Title: Coiled-coil domain-containing protein 97 (CCDC97), Homo sapiens (entries 1 to 151 of 302)

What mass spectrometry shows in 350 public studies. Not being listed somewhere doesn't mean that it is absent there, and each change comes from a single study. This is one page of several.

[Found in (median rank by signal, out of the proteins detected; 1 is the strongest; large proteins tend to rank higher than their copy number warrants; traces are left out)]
• SW1463 cells; #290 of 8600 (1 study)
• DKFZ-BT66 cells; #1200 of 5700 (1 study)
• telencephalic organoids; #1900 of 5900 (1 study)
• lymphoma cell lines; #2400 of 9100 (1 study)
• neurons; #2000 of 5800 (1 study)
• double-positive cells; #2000 of 5800 (1 study)
• Flp-In 293 cells; #2400 of 7700 (1 study)
• KMS-34 cells; #1900 of 4700 (1 study)
• BeWo b30 cells; #1700 of 4000 (1 study)
• A549-ACE2 cells (Homo sapiens with Severe acute respiratory syndrome-related coronavirus); #2100 of 5700 (1 study)
• Flp-In T-REx 293 cells; #2700 of 8300 (1 study)
• QBI-293 cells; #2500 of 7000 (1 study)
• LS1034 cells; #2800 of 7900 (1 study)
• prostate tumor orthograft (Homo sapiens with Mus musculus); #1700 of 3000 (1 study)
• OPM-2 cells; #2900 of 8100 (1 study)
• SK-OV-3 cells; #2000 of 3900 (1 study)
• patient-derived tumoroids; #2600 of 6600 (1 study)
• EBC-1 cells; #2800 of 7100 (1 study)
• KBM-7 cells; #2900 of 7500 (1 study)
• A549-ACE2 cells; #2500 of 5400 (2 studies, 2100 to 2800)
• skin tumor; #2700 of 6500 (1 study)
• Jurkat cells; #2800 of 6700 (12 studies, middle half 2000 to 4100)
• A549-ACE2 cells (Homo sapiens with Severe acute respiratory syndrome coronavirus 2); #2500 of 5400 (2 studies, 2200 to 2800)
• HEK293 Flp-In cells; #3100 of 8400 (1 study)
• MEG-01 cells; #2900 of 7400 (1 study)
• pancreatic cancer cell lines; #2100 of 3500 (1 study)
• A549 cells (Homo sapiens with Human adenovirus C serotype 5); #2600 of 5600 (1 study)
• HEK293T cells; #2800 of 6300 (26 studies, middle half 2600 to 3500)
• THP-1 macrophages; #2700 of 5500 (2 studies, 1800 to 3600)
• articular chondrocytes; #3100 of 7200 (1 study)
• OVCAR-3 cells; #3400 of 8700 (2 studies, 3400 to 3500)
• Kasumi-1 cells; #2000 of 3000 (1 study)
• OCI-AML3 cells; #2000 of 2900 (1 study)
• Mono-Mac-6 cells; #2900 of 6000 (1 study)
• HEK293 cells; #3100 of 7000 (31 studies, middle half 2800 to 3800)
• 1321N1 cells; #3900 of 11000 (1 study)
• lentoid bodies; #3500 of 8700 (1 study)
• DKFZ-BT40 cells; #2800 of 5600 (1 study)
• ALL-SIL cells; #2200 of 3300 (1 study)
• LP-1 cells; #3400 of 8100 (1 study)
• THP-1 cells; #3000 of 6100 (4 studies, 2000 to 3500)
• jejunal enteroids; #3100 of 6700 (1 study)
• MM6 cells; #3000 of 5900 (1 study)
• A549 cells (Homo sapiens with Influenza B virus); #2800 of 5300 (1 study)
• neural progenitor cells; #3200 of 6700 (2 studies, 1800 to 4500)
• mobilized peripheral blood CD34+ cells; #3600 of 8300 (1 study)
• MDA-MB-468 cells; #3700 of 8800 (2 studies, 3500 to 3900)
• Ramos cells; #2900 of 5500 (4 studies, 2900 to 3200)
• neural stem cells; #3600 of 8400 (2 studies, 3000 to 4300)
• SK-MEL-28 cells; #4200 of 11000 (1 study)
• BT-474 cells; #3600 of 8000 (2 studies, 3300 to 3800)
• MM.1S cells; #3100 of 6100 (6 studies, 2300 to 4800)
• leukemic stem/progenitor cells; #3500 of 7800 (1 study)
• A549 cells (Homo sapiens with Severe acute respiratory syndrome coronavirus 2); #3100 of 6000 (2 studies, 2300 to 4000)
• SW480 cells; #3600 of 8200 (4 studies, 3000 to 3900)
• iPSC-derived cardiomyocytes; #3700 of 8600 (2 studies, 3100 to 4400)
• HL-60 cells; #3000 of 5500 (2 studies, 2500 to 3500)
• A549 cells; #3500 of 7500 (14 studies, middle half 3200 to 4300)
• memory T cells; #3000 of 5500 (1 study)
• MIA PaCa-2 cells; #3200 of 6100 (7 studies, 100 to 4400)
• Caco-2 cells (Homo sapiens with Severe acute respiratory syndrome coronavirus 2); #3200 of 6100 (2 studies, 2600 to 3800)
• MV4-11 cells; #3600 of 7700 (2 studies, 3500 to 3600)
• SaOS-2 cells; #3400 of 7000 (1 study)
• LS180 cells; #4300 of 11000 (1 study)
• Huh7 cells; #3600 of 7600 (7 studies, 2900 to 4800)
• HEK293T cells (Homo sapiens with Severe acute respiratory syndrome coronavirus 2); #3000 of 5200 (1 study)
• cerebral organoids; #3400 of 6800 (2 studies, 2600 to 4300)
• A375 cells; #3600 of 7400 (6 studies, 2300 to 4400)
• CCRF-CEM cells; #2500 of 3600 (1 study)
• JeKo-1 cells; #3100 of 5500 (1 study)
• H9 embryonic stem cells; #2800 of 4600 (1 study)
• NCI-H292 cells; #3300 of 6000 (1 study)
• cancer cell lines; #3600 of 7300 (1 study)
• ML-2 cells; #3200 of 5800 (1 study)
• AMO-1 cells; #3100 of 5300 (1 study)
• BE(2)-C cells; #3200 of 5400 (2 studies, 2000 to 4300)
• ovarian tumor; #4000 of 8900 (1 study)
• NCI-H1568 cells; #3600 of 7200 (1 study)
• 293T cells; #3700 of 7600 (1 study)
• stem cell-derived cerebral organoids; #3200 of 5600 (1 study)
• SCaBER cells; #3200 of 5400 (1 study)
• 293T cells (Homo sapiens with Severe acute respiratory syndrome coronavirus 2); #3700 of 7600 (1 study)
• DAOY cells; #3600 of 7000 (1 study)
• MOLM-13 cells; #3800 of 7600 (2 studies)
• Caco-2 cells; #3700 of 7400 (1 study)
• A549 cells (Homo sapiens with Simian adenovirus Y25 with Severe acute respiratory syndrome coronavirus 2); #3500 of 6400 (1 study)
• LM3 cells; #3200 of 5300 (1 study)
• DLD-1 cells; #4100 of 8900 (3 studies, 3600 to 5000)
• jejunal mucosa; #3500 of 6400 (1 study)
• HUVEC-CS cells; #3400 of 5900 (1 study)
• Ewing sarcoma xenograft tumors (Homo sapiens with Mus musculus); #3300 of 5600 (1 study)
• SH-SY5Y cells; #3700 of 7100 (9 studies, middle half 3300 to 4100)
• Huh7 cells (Homo sapiens with Severe acute respiratory syndrome coronavirus 2); #3400 of 5900 (2 studies, 2800 to 4000)
• NB1 cells; #4000 of 8300 (2 studies, 3400 to 4700)
• Huh7 xenograft tumor (Homo sapiens with Mus musculus); #2900 of 4400 (1 study)
• RKO cells; #3800 of 7400 (1 study)
• KG-1a cells; #3500 of 6000 (1 study)
• SK-N-BE(2)-C cells; #3100 of 4700 (1 study)
• RS4;11 cells; #3400 of 5800 (1 study)
• testis; #3400 of 5700 (1 study)
• TEX cells; #3700 of 6800 (1 study)
• iPSC-derived neuronal cells; #4000 of 7600 (1 study)
• A549-hACE2 cells; #3700 of 6700 (1 study)
• A2780 cells; #4000 of 7600 (2 studies, 3100 to 4800)
• BT-20 cells; #4100 of 8100 (1 study)
• LS174T cells; #3100 of 4700 (2 studies, 2300 to 3900)
• AML cells; #3700 of 6600 (1 study)
• HepG2 cells; #4000 of 7800 (10 studies, middle half 3400 to 4700)
• MDA-MB-231 cells; #4400 of 9300 (5 studies, 2800 to 5300)
• T-ALL cells; #4000 of 7500 (1 study)
• A549-hACE2 cells (Homo sapiens with Severe acute respiratory syndrome coronavirus 2); #3800 of 6700 (1 study)
• EOL-1 cells; #3500 of 5900 (1 study)
• peripheral blood mononuclear cells; #3600 of 5900 (1 study)
• cervical squamous cell carcinoma cells; #3700 of 6300 (1 study)
• SEM cells; #4200 of 8100 (1 study)
• OCI-Ly1 cells; #4200 of 7900 (1 study)
• pancreatic neuroendocrine neoplasm; #3900 of 7000 (1 study)
• T-REx-293 cells; #4000 of 7100 (2 studies, 2800 to 5100)
• MFM223 and MDA-MB-231 cells; #3900 of 6900 (1 study)
• LX-2 cells; #4000 of 7300 (2 studies, 3200 to 4900)
• pancreatic cancer cells; #3800 of 6300 (1 study)
• pluripotent stem cells; #3600 of 5600 (1 study)
• Calu-3 cells; #4100 of 7400 (1 study)
• RPMI-8226 cells; #3700 of 6200 (2 studies, 3300 to 4200)
• cultured cancer cells; #4400 of 8300 (1 study)
• naive T cells; #3500 of 5400 (1 study)
• LPS141 cells; #3900 of 6600 (1 study)
• iPSC-derived myoblasts; #3700 of 5700 (1 study)
• GP2d cells; #3800 of 6200 (1 study)
• OV81.2 cells; #4100 of 7200 (1 study)
• NCI-H929 cells; #4500 of 8500 (1 study)
• PANC-1 cells; #4300 of 7800 (3 studies, 4000 to 4900)
• HAP1 cells; #4100 of 7100 (7 studies, 2900 to 5600)
• JJN-3 cells; #4500 of 8400 (1 study)
• KG-1 cells; #3800 of 6000 (1 study)
• U937 cells; #3800 of 6100 (4 studies, 3100 to 4400)
• MCF10A cells; #4500 of 8400 (2 studies, 4300 to 4800)
• SUM159PT cells; #4200 of 7200 (1 study)
• HEL cells; #3700 of 5500 (1 study)
• HT-29 cells; #4800 of 9100 (3 studies, 3400 to 5100)
• A549 cells (Homo sapiens with Influenza A virus); #4300 of 7300 (2 studies, 3700 to 4900)
• HT-1080 cells; #4700 of 8900 (1 study)
• HCT116 cells; #4500 of 8100 (8 studies, middle half 3500 to 5000)
• colorectal tumor; #4500 of 8000 (2 studies, 3500 to 5500)
• T47D cells; #3900 of 5900 (1 study)
• CD34+ hematopoietic stem/progenitor cells; #4200 of 7000 (1 study)
• OCI-AML2 cells; #3900 of 6100 (1 study)
• HMy2.C1R cells; #4400 of 7700 (1 study)
• RC-K8 cells; #4500 of 7800 (1 study)
• U2OS cells; #4100 of 6600 (7 studies, 2000 to 4800)
• gastric cancer cell lines; #4400 of 7500 (1 study)